Title: Homo sapiens IGHV4-4 – Immunoglobulin heavy variable 4-4

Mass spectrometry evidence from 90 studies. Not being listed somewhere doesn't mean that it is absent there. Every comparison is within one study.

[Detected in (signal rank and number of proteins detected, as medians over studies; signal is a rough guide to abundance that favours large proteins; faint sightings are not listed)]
follicular fluid | rank 73 of 980 (1 study)
tear fluid | rank 390 of 3100 (4 studies, 64 to 1000)
sonicate fluid | rank 250 of 1000 (1 study)
blood plasma | rank 180 of 370 (31 studies, middle half 130 to 220)
blood serum | rank 200 of 400 (13 studies, middle half 160 to 230)
tumor interstitial fluid | rank 480 of 2200 (1 study)
ovary | rank 540 of 2300 (1 study)
aqueous humor | rank 350 of 900 (2 studies, 300 to 400)
stool | rank 230 of 370 (1 study)
feces | rank 310 of 610 (1 study)
cerebrospinal fluid | rank 460 of 1000 (8 studies, middle half 280 to 500)
sputum | rank 630 of 1600 (2 studies, 310 to 950)
urine | rank 840 of 2300 (2 studies, 790 to 890)
thoracic aorta | rank 1600 of 6800 (1 study)
drain fluid | rank 760 of 1500 (1 study)
bronchoalveolar lavage fluid | rank 1400 of 4600 (1 study)
tonsil | rank 1100 of 2200 (1 study)
melanoma | rank 2200 of 6100 (2 studies, 1300 to 3000)
appendix | rank 1300 of 2000 (1 study)
meninges | rank 1700 of 3100 (1 study)
skin | rank 2100 of 4300 (2 studies, 1100 to 3000)
breast | rank 2400 of 5900 (1 study)
pancreatic stroma | rank 2500 of 5300 (1 study)
aortic valve | rank 2300 of 3800 (1 study)
heart | rank 2500 of 4200 (1 study)
colorectal tumor | rank 4000 of 10000 (1 study)
ovarian carcinoma | rank 2800 of 4400 (1 study)
tumor | rank 4300 of 6200 (1 study)
ovarian tumor | rank 5400 of 8900 (1 study)
lung | rank 6000 of 9800 (2 studies, 5300 to 6800)

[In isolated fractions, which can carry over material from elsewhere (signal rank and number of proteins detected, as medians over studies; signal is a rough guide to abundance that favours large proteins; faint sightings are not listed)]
blood plasma, perchloric acid-soluble fraction | rank 140 of 660 (1 study)
saliva, extracellular vesicles | rank 180 of 660 (1 study)
cerebrospinal fluid, bead-enriched fraction | rank 270 of 1500 (1 study)
blood plasma, depleted of abundant proteins | rank 420 of 2200 (3 studies, 240 to 1100)

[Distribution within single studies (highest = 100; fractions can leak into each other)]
fractions of blood plasma: whole 100, extracellular vesicles 54, depleted of abundant proteins 1

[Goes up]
3 months postpartum vs third trimester of pregnancy — serum from mothers in a mother-infant cohort — 1.6x (n=22)
reconditioning with whole blood vs decellularized — tissue-engineered human veins — 3.5x (n=15)

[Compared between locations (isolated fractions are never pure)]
extracellular vesicles vs neat plasma — Homo sapiens blood plasma — 15x higher (n=2, technical repeats)